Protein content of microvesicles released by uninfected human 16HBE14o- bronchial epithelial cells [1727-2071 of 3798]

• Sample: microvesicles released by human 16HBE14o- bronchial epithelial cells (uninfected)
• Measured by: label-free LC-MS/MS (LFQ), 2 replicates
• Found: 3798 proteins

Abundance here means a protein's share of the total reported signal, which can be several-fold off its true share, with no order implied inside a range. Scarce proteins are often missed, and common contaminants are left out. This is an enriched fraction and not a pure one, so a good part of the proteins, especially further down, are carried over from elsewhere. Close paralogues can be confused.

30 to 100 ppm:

| Gene | Name | Annotated in |
| --- | --- | --- |
| AAAS | Aladin | nucleus and nuclear pore complex |
| AACS | Acetoacetyl-CoA synthetase | cytoplasm and cytosol |
| AAMP | Angio-associated migratory cell protein | cell membrane and cytoplasm |
| ABCF3 | ATP-binding cassette sub-family F member 3 |  |
| ABRACL | Costars family protein ABRACL |  |
| ACSL1 | Long-chain-fatty-acid--CoA ligase 1 | mitochondrion and peroxisome |
| ACSL4 | Long-chain-fatty-acid--CoA ligase 4 | mitochondrion and peroxisome |
| ADAM10 | Disintegrin and metalloproteinase domain-containing protein 10 | cell membrane and Golgi |
| ADSS2 | Adenylosuccinate synthetase isozyme 2 | cytoplasm and mitochondrion |
| AGPAT5 | 1-acyl-sn-glycerol-3-phosphate acyltransferase epsilon | endoplasmic reticulum and nucleus |
| AIFM2 | Ferroptosis suppressor protein 1 | lipid droplet and cell membrane |
| AKR1A1 | Aldo-keto reductase family 1 member A1 | cytoplasm and cytosol |
| ALYREF | THO complex subunit 4 | nucleus and cytoplasm |
| ANAPC7 | Anaphase-promoting complex subunit 7 | cytoplasm and cytoskeleton |
| ANKFY1 | Rabankyrin-5 | cytoplasm and endosome membrane |
| AP1G1 | AP-1 complex subunit gamma-1 | Golgi and cytoplasmic vesicle |
| AP1M2 | AP-1 complex subunit mu-2 | Golgi and cytoplasmic vesicle |
| AP1S1 | AP-1 complex subunit sigma-1A | Golgi and cytoplasmic vesicle membrane |
| APOOL | MICOS complex subunit MIC27 | mitochondrion |
| ARFGAP1 | ADP-ribosylation factor GTPase-activating protein 1 | cytoplasm and Golgi |
| ARHGAP1 | Rho GTPase-activating protein 1 | cytoplasm |
| ARHGAP17 | Rho GTPase-activating protein 17 | membrane and cytoplasm |
| ARL6IP5 | PRA1 family protein 3 | endoplasmic reticulum and cell membrane |
| ARL8B | ADP-ribosylation factor-like protein 8B | late endosome membrane and lysosome |
| ARRB1 | Beta-arrestin-1 | cytoplasm and nucleus |
| ASF1B | Histone chaperone ASF1B | nucleus and cytoplasm |
| ATAD1 | Outer mitochondrial transmembrane helix translocase | mitochondrion and peroxisome |
| ATP13A1 | Endoplasmic reticulum transmembrane helix translocase | endoplasmic reticulum |
| ATP2C1 | Calcium-transporting ATPase type 2C member 1 | Golgi |
| ATP6V1C1 | V-type proton ATPase subunit C 1 | cytoplasmic vesicle and secretory vesicle |
| ATP6V1H | V-type proton ATPase subunit H | cytoplasmic vesicle and clathrin-coated vesicle membrane |
| ATXN2L | Ataxin-2-like protein | membrane and cytoplasm |
| AUP1 | Lipid droplet-regulating VLDL assembly factor AUP1 | endoplasmic reticulum and lipid droplet |
| AURKA | Aurora kinase A | cytoplasm and cytoskeleton |
| BAG2 | BAG family molecular chaperone regulator 2 |  |
| BAIAP2 | BAR/IMD domain-containing adapter protein 2 | cytoplasm and membrane |
| BCCIP | BRCA2 and CDKN1A-interacting protein | nucleus and cytoplasm |
| BCL2L1 | Bcl-2-like protein 1 | mitochondrion and cytoplasmic vesicle |
| BZW2 | eIF5-mimic protein 1 | cytoplasm |
| CASP3 | Caspase-3 | cytoplasm |
| CBFB | Core-binding factor subunit beta | nucleus |
| CBX1 | Chromobox protein homolog 1 | nucleus |
| CCAR1 | Cell division cycle and apoptosis regulator protein 1 | cytoplasm and perinuclear region |
| CCDC6 | Coiled-coil domain-containing protein 6 | cytoplasm and cytoskeleton |
| CD2BP2 | CD2 antigen cytoplasmic tail-binding protein 2 | cytoplasm and nucleus |
| CD81 | CD81 antigen | cell membrane and basolateral cell membrane |
| CDIPT | CDP-diacylglycerol--inositol 3-phosphatidyltransferase | endoplasmic reticulum and cell membrane |
| CDK4 | Cyclin-dependent kinase 4 | cytoplasm and nucleus |
| CDK5RAP3 | CDK5 regulatory subunit-associated protein 3 | endoplasmic reticulum and cytoplasm |
| CELF1 | CUGBP Elav-like family member 1 | nucleus and cytoplasm |
| CEPT1 | Choline/ethanolaminephosphotransferase 1 | endoplasmic reticulum and nucleus |
| CFAP47 | Cilia- and flagella-associated protein 47 | cytoplasm and cytoskeleton |
| CFL2 | Cofilin-2 | nucleus and cytoplasm |
| CHCHD6 | MICOS complex subunit MIC25 | mitochondrion |
| CHERP | Calcium homeostasis endoplasmic reticulum protein | cytoplasm and perinuclear region |
| CHLSN | Protein cholesin | secreted |
| CHMP1B | Charged multivesicular body protein 1b | cytoplasm and cytosol |
| CHMP2A | Charged multivesicular body protein 2a | late endosome membrane and nucleus |
| CLINT1 | Clathrin interactor 1 | cytoplasm and perinuclear region |
| CLPTM1L | Lipid scramblase CLPTM1L | endoplasmic reticulum |
| CLUH | Clustered mitochondria protein homolog | cytoplasm and cytoplasmic granule |
| CNOT1 | CCR4-NOT transcription complex subunit 1 | cytoplasm and p-body |
| COG7 | Conserved oligomeric Golgi complex subunit 7 | Golgi |
| COPS3 | COP9 signalosome complex subunit 3 | cytoplasm and nucleus |
| CPSF3 | Cleavage and polyadenylation specificity factor subunit 3 | nucleus |
| CPT2 | Carnitine O-palmitoyltransferase 2, mitochondrial | mitochondrion |
| CSTF2 | Cleavage stimulation factor subunit 2 | nucleus |
| CTPS2 | CTP synthase 2 |  |
| CUL3 | Cullin-3 | nucleus and Golgi |
| CYP51A1 | Lanosterol 14-alpha demethylase | endoplasmic reticulum and microsome membrane |
| DCTN1 | Dynactin subunit 1 |  |
| DDX49 | Probable ATP-dependent RNA helicase DDX49 | nucleus and nucleolus |
| DGKA | Diacylglycerol kinase alpha | cytoplasm and cytosol |
| DHODH | Dihydroorotate dehydrogenase (quinone), mitochondrial | mitochondrion |
| DIS3 | Exosome complex exonuclease RRP44 | cytoplasm and nucleus |
| DLGAP5 | Disks large-associated protein 5 | nucleus and cytoplasm |
| DNAJA4 | DnaJ homolog subfamily A member 4 | membrane |
| DNAJC11 | DnaJ homolog subfamily C member 11 | mitochondrion |
| DNM2 | Dynamin-2 | cytoplasm and cytoskeleton |
| DNPEP | Aspartyl aminopeptidase | cytoplasm |
| DPAGT1 | UDP-N-acetylglucosamine--dolichyl-phosphate N-acetylglucosaminephosphotransferase | endoplasmic reticulum |
| DRG1 | Developmentally-regulated GTP-binding protein 1 | nucleus and cytoplasm |
| DUT | Deoxyuridine 5'-triphosphate nucleotidohydrolase, mitochondrial | nucleus and mitochondrion |
| DYNLRB1 | Dynein light chain roadblock-type 1 | cytoplasm and cytoskeleton |
| DYSF | Dysferlin | cell membrane and sarcolemma |
| ECE1 | Endothelin-converting enzyme 1 | cell membrane |
| ECI2 | Enoyl-CoA delta isomerase 2 | mitochondrion and peroxisome |
| ECPAS | Proteasome adapter and scaffold protein ECM29 | endoplasmic reticulum and endosome |
| EIF2B2 | Translation initiation factor eIF2B subunit beta | cytoplasm and cytosol |
| EIF2B4 | Translation initiation factor eIF2B subunit delta | cytoplasm and cytosol |
| ELAC2 | Zinc phosphodiesterase ELAC protein 2 | mitochondrion and nucleus |
| EMC3 | ER membrane protein complex subunit 3 | endoplasmic reticulum |
| EMC8 | ER membrane protein complex subunit 8 | endoplasmic reticulum |
| ERGIC1 | Endoplasmic reticulum-Golgi intermediate compartment protein 1 | endoplasmic reticulum and Golgi |
| ERGIC2 | Endoplasmic reticulum-Golgi intermediate compartment protein 2 | endoplasmic reticulum and Golgi |
| ERLEC1 | Endoplasmic reticulum lectin 1 | endoplasmic reticulum |
| EXOSC10 | Exosome complex component 10 | cytoplasm and nucleus |
| EXOSC2 | Exosome complex component RRP4 | cytoplasm and nucleus |
| EXOSC3 | Exosome complex component RRP40 | cytoplasm and nucleus |
| EXOSC4 | Exosome complex component RRP41 | cytoplasm and nucleus |
| EXOSC8 | Exosome complex component RRP43 | cytoplasm and nucleus |
| FAM136A | Protein FAM136A |  |
| FAM162A | Protein FAM162A | mitochondrion |
| FAM83H | Protein FAM83H | cytoplasm and cytoskeleton |
| FDXR | NADPH:adrenodoxin oxidoreductase, mitochondrial | mitochondrion |
| FERMT1 | Fermitin family homolog 1 | cytoplasm and cytoskeleton |
| FKBP10 | Peptidyl-prolyl cis-trans isomerase FKBP10 | endoplasmic reticulum |
| FKBP1A | Peptidyl-prolyl cis-trans isomerase FKBP1A | cytoplasm and cytosol |
| FRG1 | Protein FRG1 | nucleus and cajal body |
| FTSJ3 | pre-rRNA 2'-O-ribose RNA methyltransferase FTSJ3 | nucleus and nucleolus |
| GALNT7 | N-acetylgalactosaminyltransferase 7 | Golgi |
| GBF1 | Golgi-specific brefeldin A-resistance guanine nucleotide exchange factor 1 | Golgi and endoplasmic reticulum |
| GDI2 | Rab GDP dissociation inhibitor beta | cytoplasm and membrane |
| GEMIN5 | Gem-associated protein 5 | nucleus and nucleoplasm |
| GIPC2 | PDZ domain-containing protein GIPC2 | cytoplasm |
| GLG1 | Golgi apparatus protein 1 | Golgi and cytoplasm |
| GMDS | GDP-mannose 4,6 dehydratase |  |
| GMPPA | Mannose-1-phosphate guanylyltransferase regulatory subunit alpha | cytoplasm |
| GMPPB | Mannose-1-phosphate guanylyltransferase catalytic subunit beta | cytoplasm |
| GNS | N-acetylglucosamine-6-sulfatase | lysosome |
| GPAA1 | GPI-anchor transamidase component GPAA1 | endoplasmic reticulum |
| GSK3A | Glycogen synthase kinase-3 alpha |  |
| HARS2 | Histidine--tRNA ligase, mitochondrial | mitochondrion |
| HCCS | Holocytochrome c-type synthase | mitochondrion and membrane |
| HDGFL2 | Hepatoma-derived growth factor-related protein 2 | nucleus and cytoplasm |
| HDHD5 | Haloacid dehalogenase-like hydrolase domain-containing 5 |  |
| HEXA | Beta-hexosaminidase subunit alpha | lysosome |
| HTATSF1 | 17S U2 SnRNP complex component HTATSF1 | nucleus and chromosome |
| IDI1 | Isopentenyl-diphosphate Delta-isomerase 1 | peroxisome |
| IER3IP1 | Immediate early response 3-interacting protein 1 | endoplasmic reticulum |
| IFI35 | Interferon-induced 35 kDa protein | cytoplasm and nucleus |
| IGF2R | Cation-independent mannose-6-phosphate receptor | Golgi and endosome membrane |
| IPO4 | Importin-4 | cytoplasm and nucleus |
| IPO9 | Importin-9 | cytoplasm and nucleus |
| ISOC2 | Isochorismatase domain-containing protein 2 | cytoplasm and nucleus |
| ITGA3 | Integrin alpha-3 | cell membrane and cell projection |
| ITPRID2 | Protein ITPRID2 | cytoplasm |
| JPT2 | Jupiter microtubule associated homolog 2 | cytoplasm and nucleus |
| KIFC1 | Kinesin-like protein KIFC1 | nucleus and cytoplasm |
| KLC2 | Kinesin light chain 2 | cytoplasm and cytoskeleton |
| KPNA1 | Importin subunit alpha-5 | cytoplasm and nucleus |
| L2HGDH | L-2-hydroxyglutarate dehydrogenase, mitochondrial | mitochondrion |
| LAMA5 | Laminin subunit alpha-5 | secreted and extracellular space |
| LEMD3 | Inner nuclear membrane protein Man1 | nucleus |
| LNPEP | Leucyl-cystinyl aminopeptidase | cell membrane and secreted |
| LRPAP1 | Alpha-2-macroglobulin receptor-associated protein | rough endoplasmic reticulum lumen and endoplasmic reticulum |
| LRRFIP1 | Leucine-rich repeat flightless-interacting protein 1 | nucleus and cytoplasm |
| LTA4H | Leukotriene A-4 hydrolase | cytoplasm |
| LYAR | Cell growth-regulating nucleolar protein | nucleus and nucleolus |
| MACROD1 | ADP-ribose glycohydrolase MACROD1 | nucleus |
| MAD2L1 | Mitotic spindle assembly checkpoint protein MAD2A | nucleus and chromosome |
| MAIP1 | m-AAA protease-interacting protein 1, mitochondrial | mitochondrion |
| MAN2B1 | Lysosomal alpha-mannosidase | lysosome |
| MCU | Calcium uniporter protein, mitochondrial | mitochondrion |
| MEAK7 | MTOR-associated protein MEAK7 | membrane and cytoplasm |
| MFF | Mitochondrial fission factor | mitochondrion and peroxisome |
| MOB1A/MOB1B | MOB kinase activator 1A |  |
| MRPL16 | Large ribosomal subunit protein uL16m | mitochondrion |
| MRPL18 | Large ribosomal subunit protein uL18m | mitochondrion |
| MRPL19 | Large ribosomal subunit protein bL19m | mitochondrion |
| MRPL22 | Large ribosomal subunit protein uL22m | mitochondrion |
| MRPL28 | Large ribosomal subunit protein bL28m | mitochondrion |
| MRPL30 | Large ribosomal subunit protein uL30m | mitochondrion |
| MRPL44 | Large ribosomal subunit protein mL44 | mitochondrion |
| MRPL47 | Large ribosomal subunit protein uL29m | mitochondrion |
| MRPL48 | Large ribosomal subunit protein mL48 | mitochondrion |
| MRPL50 | Large ribosomal subunit protein mL50 | mitochondrion |
| MRPS11 | Small ribosomal subunit protein uS11m | mitochondrion |
| MRPS14 | Small ribosomal subunit protein uS14m | mitochondrion |
| MRPS15 | Small ribosomal subunit protein uS15m | mitochondrion |
| MRPS2 | Small ribosomal subunit protein uS2m | mitochondrion |
| MRPS24 | Small ribosomal subunit protein uS3m | mitochondrion |
| MRPS5 | Small ribosomal subunit protein uS5m | mitochondrion |
| MT-ND5 | NADH-ubiquinone oxidoreductase chain 5 | mitochondrion |
| MVK | Mevalonate kinase | cytoplasm and peroxisome |
| MYADM | Myeloid-associated differentiation marker | membrane |
| MYG1 | MYG1 exonuclease | nucleus and nucleoplasm |
| MYLK | Myosin light chain kinase, smooth muscle | cytoplasm and cell projection |
| MYO1D | Unconventional myosin-Id | cytoplasm and perikaryon |
| NAXE | NAD(P)H-hydrate epimerase | mitochondrion and secreted |
| NCKAP1 | Nck-associated protein 1 | cell membrane and cell projection |
| NDUFA11 | NADH dehydrogenase [ubiquinone] 1 alpha subcomplex subunit 11 | mitochondrion |
| NDUFA2 | NADH dehydrogenase [ubiquinone] 1 alpha subcomplex subunit 2 | mitochondrion |
| NDUFB8 | NADH dehydrogenase [ubiquinone] 1 beta subcomplex subunit 8, mitochondrial | mitochondrion |
| NFKB2 | Nuclear factor NF-kappa-B p100 subunit | nucleus and cytoplasm |
| NFS1 | Cysteine desulfurase | mitochondrion and cytoplasm |
| NHERF1 | Na(+)/H(+) exchange regulatory cofactor NHE-RF1 | cytoplasm and apical cell membrane |
| NIT2 | Omega-amidase NIT2 | cytoplasm |
| NME3 | Nucleoside diphosphate kinase 3 | mitochondrion and cytoplasm |
| NMI | N-myc-interactor | cytoplasm and nucleus |
| NNT | NAD(P) transhydrogenase, mitochondrial | mitochondrion |
| NOSIP | Nitric oxide synthase-interacting protein | cytoplasm and nucleus |
| NPC2 | NPC intracellular cholesterol transporter 2 | secreted and endoplasmic reticulum |
| NPM3 | Nucleoplasmin-3 | nucleus and nucleolus |
| NSFL1C | NSFL1 cofactor p47 | nucleus and Golgi |
| NTMT1 | N-terminal Xaa-Pro-Lys N-methyltransferase 1 | nucleus |
| NUBP2 | Cytosolic Fe-S cluster assembly factor NUBP2 | nucleus and cytoplasm |
| NUP133 | Nuclear pore complex protein Nup133 | nucleus and nuclear pore complex |
| NUP43 | Nucleoporin Nup43 | chromosome and centromere |
| NUP54 | Nucleoporin p54 | nucleus and nuclear pore complex |
| NUP62 | Nuclear pore glycoprotein p62 | nucleus and nuclear pore complex |
| NUP98 | Nuclear pore complex protein Nup98-Nup96 | nucleus and nuclear pore complex |
| NXF1 | Nuclear RNA export factor 1 | nucleus and nucleoplasm |
| OGFR | Opioid growth factor receptor | cytoplasm and nucleus |
| OSBP | Oxysterol-binding protein 1 | cytoplasm and cytosol |
| P4HA2 | Prolyl 4-hydroxylase subunit alpha-2 | endoplasmic reticulum |
| PAIP1 | Polyadenylate-binding protein-interacting protein 1 | cytoplasm |
| PAPSS1 | Bifunctional 3'-phosphoadenosine 5'-phosphosulfate synthase 1 |  |
| PBK | Lymphokine-activated killer T-cell-originated protein kinase |  |
| PCK2 | Phosphoenolpyruvate carboxykinase [GTP], mitochondrial | mitochondrion |
| PDCD10 | Programmed cell death protein 10 | cytoplasm and Golgi |
| PDHX | Pyruvate dehydrogenase protein X component, mitochondrial | mitochondrion |
| PEF1 | Peflin | cytoplasm and endoplasmic reticulum |
| PELO | Protein pelota homolog | cytoplasm |
| PEX14 | Peroxisomal membrane protein PEX14 | peroxisome |
| PFKM | ATP-dependent 6-phosphofructokinase, muscle type | cytoplasm |
| PGM1 | Phosphoglucomutase-1 | cytoplasm |
| PIGK | GPI-anchor transamidase | endoplasmic reticulum |
| PIGT | GPI-anchor transamidase component PIGT | endoplasmic reticulum |
| PKN2 | Serine/threonine-protein kinase N2 | cytoplasm and nucleus |
| PLIN3 | Perilipin-3 | lipid droplet and endosome membrane |
| PLOD3 | Multifunctional procollagen lysine hydroxylase and glycosyltransferase LH3 | rough endoplasmic reticulum and endoplasmic reticulum |
| PLPBP | Pyridoxal phosphate homeostasis protein |  |
| PLRG1 | Pleiotropic regulator 1 | nucleus |
| PNKP | Bifunctional polynucleotide phosphatase/kinase | nucleus and chromosome |
| POFUT1 | GDP-fucose protein O-fucosyltransferase 1 | endoplasmic reticulum |
| POLD1 | DNA polymerase delta catalytic subunit | nucleus |
| POLR1C | DNA-directed RNA polymerases I and III subunit RPAC1 | nucleus and nucleolus |
| POLR2E | DNA-directed RNA polymerases I, II, and III subunit RPABC1 | nucleus and nucleolus |
| PPID | Peptidyl-prolyl cis-trans isomerase D | cytoplasm and nucleus |
| PPME1 | Protein phosphatase methylesterase 1 |  |
| PPP1R7 | Protein phosphatase 1 regulatory subunit 7 | nucleus |
| PPP3R1 | Calcineurin subunit B type 1 | cytoplasm and cytosol |
| PPP4C | Serine/threonine-protein phosphatase 4 catalytic subunit | cytoplasm and nucleus |
| PPP4R1 | Serine/threonine-protein phosphatase 4 regulatory subunit 1 |  |
| PPP5C | Serine/threonine-protein phosphatase 5 | nucleus and cytoplasm |
| PRC1 | Protein regulator of cytokinesis 1 | nucleus and cytoplasm |
| PREB | Guanine nucleotide-exchange factor SEC12 | endoplasmic reticulum and nucleus |
| PREP | Prolyl endopeptidase | cytoplasm |
| PRKRA | Interferon-inducible double-stranded RNA-dependent protein kinase activator A | cytoplasm and perinuclear region |
| PRPF31 | U4/U6 small nuclear ribonucleoprotein Prp31 | nucleus and cajal body |
| PRPF38A | Pre-mRNA-splicing factor 38A | nucleus |
| PSMB3 | Proteasome subunit beta type-3 | cytoplasm and nucleus |
| PSMB9 | Proteasome subunit beta type-9 | cytoplasm and nucleus |
| PSMD9 | 26S proteasome non-ATPase regulatory subunit 9 |  |
| PTBP3 | Polypyrimidine tract-binding protein 3 |  |
| PURA | Transcriptional activator protein Pur-alpha | nucleus |
| PVR | Poliovirus receptor | cell membrane and secreted |
| PWP2 | Periodic tryptophan protein 2 homolog | nucleus and nucleolus |
| PXDN | Peroxidasin homolog | secreted and extracellular space |
| PYCARD | Apoptosis-associated speck-like protein containing a CARD | cytoplasm and inflammasome |
| QDPR | Dihydropteridine reductase |  |
| RAB25 | Ras-related protein Rab-25 | cell membrane and cytoplasmic vesicle |
| RAB32 | Ras-related protein Rab-32 | mitochondrion and cytoplasmic vesicle |
| RAB43 | Ras-related protein Rab-43 | cytoplasmic vesicle and phagosome |
| RBM12 | RNA-binding protein 12 | nucleus |
| RBM12B | RNA-binding protein 12B |  |
| RBM28 | RNA-binding protein 28 | nucleus and nucleolus |
| RBM47 | RNA-binding protein 47 | nucleus and cytoplasm |
| RNPEP | Aminopeptidase B | secreted |
| RPE | Ribulose-phosphate 3-epimerase |  |
| RPF2 | Ribosome production factor 2 homolog | nucleus and nucleolus |
| RPTOR | Regulatory-associated protein of mTOR | lysosome and cytoplasm |
| RRP1B | Ribosomal RNA processing protein 1 homolog B | nucleus and nucleolus |
| RRS1 | Ribosome biogenesis regulatory protein homolog | nucleus and nucleolus |
| RTKN | Rhotekin |  |
| SACM1L | Phosphatidylinositol-3-phosphatase SAC1 | endoplasmic reticulum and Golgi |
| SAE1 | SUMO-activating enzyme subunit 1 | nucleus |
| SAFB | Scaffold attachment factor B1 | nucleus |
| SARNP | SAP domain-containing ribonucleoprotein | nucleus |
| SCD5 | Stearoyl-CoA desaturase 5 | endoplasmic reticulum |
| SCFD1 | Sec1 family domain-containing protein 1 | cytoplasm and endoplasmic reticulum |
| SDC4 | Syndecan-4 | membrane and secreted |
| SDF2 | Stromal cell-derived factor 2 | secreted |
| SELENOI | Ethanolaminephosphotransferase 1 | endoplasmic reticulum |
| SEPTIN8 | Septin-8 | cytoplasm and cytoskeleton |
| SF3A2 | Splicing factor 3A subunit 2 | nucleus |
| SGTA | Small glutamine-rich tetratricopeptide repeat-containing protein alpha | cytoplasm and nucleus |
| SLC25A12 | Electrogenic aspartate/glutamate antiporter SLC25A12, mitochondrial | mitochondrion |
| SLC26A2 | Sulfate transporter | cell membrane and apical cell membrane |
| SLC35F6 | Solute carrier family 35 member F6 | mitochondrion and lysosome |
| SLC39A14 | Metal cation symporter ZIP14 | cell membrane and apical cell membrane |
| SMARCC2 | SWI/SNF complex subunit SMARCC2 | nucleus |
| SNX9 | Sorting nexin-9 | cytoplasmic vesicle membrane and cell membrane |
| SOD1 | Superoxide dismutase [Cu-Zn] | cytoplasm and nucleus |
| SRP19 | Signal recognition particle 19 kDa protein | cytoplasm and nucleus |
| SRP54 | Signal recognition particle subunit SRP54 | nucleus and cytoplasm |
| SRSF4 | Serine/arginine-rich splicing factor 4 | nucleus |
| STARD9 | StAR-related lipid transfer protein 9 | cytoplasm and cytoskeleton |
| STAT2 | Signal transducer and activator of transcription 2 | cytoplasm and nucleus |
| STK10 | Serine/threonine-protein kinase 10 | cell membrane |
| STXBP3 | Syntaxin-binding protein 3 | cytoplasm and cytosol |
| SULT1A4/SULT1A3 | Sulfotransferase 1A4 | cytoplasm |
| SYVN1 | E3 ubiquitin-protein ligase synoviolin | endoplasmic reticulum |
| TBCE | Tubulin-specific chaperone E | cytoplasm and cytoskeleton |
| TBL2 | Transducin beta-like protein 2 |  |
| TBRG4 | FAST kinase domain-containing protein 4 | mitochondrion |
| TCERG1 | Transcription elongation regulator 1 | nucleus |
| TGOLN2 | Trans-Golgi network integral membrane protein 2 | cell membrane and Golgi |
| TIA1 | Cytotoxic granule associated RNA binding protein TIA1 | nucleus and cytoplasm |
| TIMM13 | Mitochondrial import inner membrane translocase subunit Tim13 | mitochondrion |
| TIPRL | TIP41-like protein | cytoplasm |
| TMED1 | Transmembrane emp24 domain-containing protein 1 | cell membrane and endoplasmic reticulum |
| TMED3 | Transmembrane emp24 domain-containing protein 3 | endoplasmic reticulum and Golgi |
| TMTC3 | Protein O-mannosyl-transferase TMTC3 | membrane and endoplasmic reticulum |
| TNFAIP3 | Tumor necrosis factor alpha-induced protein 3 | cytoplasm and nucleus |
| TOMM34 | Mitochondrial import receptor subunit TOM34 | cytoplasm and mitochondrion |
| TOR1AIP2 | Torsin-1A-interacting protein 2 | endoplasmic reticulum and nucleus |
| TRAM1 | Translocating chain-associated membrane protein 1 | endoplasmic reticulum |
| TRAPPC3 | Trafficking protein particle complex subunit 3 | Golgi and endoplasmic reticulum |
| TSN | Translin | cytoplasm and nucleus |
| TSR1 | Pre-rRNA-processing protein TSR1 homolog | nucleus and nucleolus |
| TTN | Titin | cytoplasm and nucleus |
| TUBG1/TUBG2 | Tubulin gamma-1 chain | cytoplasm and cytoskeleton |
| TUBGCP3 | Gamma-tubulin complex component 3 | cytoplasm and cytoskeleton |
| TWF2 | Twinfilin-2 | cytoplasm and cytoskeleton |
| TXLNA | Alpha-taxilin |  |
| TXNL1 | Thioredoxin-like protein 1 | cytoplasm and nucleus |
| TXNRD1 | Thioredoxin reductase 1, cytoplasmic | cytoplasm and nucleus |
| U2SURP | U2 snRNP-associated SURP motif-containing protein | nucleus |
| UBA5 | Ubiquitin-like modifier-activating enzyme 5 | cytoplasm and nucleus |
| UBE2G2 | Ubiquitin-conjugating enzyme E2 G2 | endoplasmic reticulum and lipid droplet |
| UBL5 | Ubiquitin-like protein 5 | cytoplasm and nucleus |
| UBQLN1 | Ubiquilin-1 | cytoplasm and nucleus |
| UBXN4 | UBX domain-containing protein 4 | endoplasmic reticulum and nucleus |
| UFD1 | Ubiquitin recognition factor in ER-associated degradation protein 1 | nucleus and cytoplasm |
| UHRF1 | E3 ubiquitin-protein ligase UHRF1 | nucleus |
| USP39 | Ubiquitin carboxyl-terminal hydrolase 39 | nucleus |
| USP9X | Ubiquitin carboxyl-terminal hydrolase 9X | cytoplasm and cytosol |
| VBP1 | Prefoldin subunit 3 | cytoplasm and nucleus |
| VKORC1L1 | Vitamin K epoxide reductase complex subunit 1-like protein 1 | endoplasmic reticulum |
| VRK1 | Serine/threonine-protein kinase VRK1 | nucleus and cytoplasm |
| VTA1 | Vacuolar protein sorting-associated protein VTA1 homolog | cytoplasm and endosome membrane |
| WDR12 | Ribosome biogenesis protein WDR12 | nucleus and nucleolus |
| WDR5 | WD repeat-containing protein 5 | nucleus |
| WDR75 | WD repeat-containing protein 75 | nucleus and nucleolus |
| WWP2 | NEDD4-like E3 ubiquitin-protein ligase WWP2 | nucleus |
| XPO5 | Exportin-5 | nucleus and cytoplasm |
| YBX3 | Y-box-binding protein 3 | cytoplasm and nucleus |
| YIPF6 | Protein YIPF6 | Golgi |
| YY1/YY2 | Transcriptional repressor protein YY1 | nucleus |
| ZC3HAV1L | Zinc finger CCCH-type antiviral protein 1-like |  |
| ZFPL1 | Zinc finger protein-like 1 | Golgi |
| ZNF185 | Zinc finger protein 185 | cytoplasm and cytoskeleton |
| ZNF326 | DBIRD complex subunit ZNF326 | nucleus |